Title: XP_017259705.1, complement C3-like, partial in Kryptolebias marmoratus

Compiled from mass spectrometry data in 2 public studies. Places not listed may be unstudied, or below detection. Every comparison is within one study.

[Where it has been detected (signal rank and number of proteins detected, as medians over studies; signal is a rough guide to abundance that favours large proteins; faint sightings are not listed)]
  gonad  rank 180 of 370 (1 study)
  liver  rank 320 of 800 (1 study)
  forebrain  rank 810 of 1200 (1 study)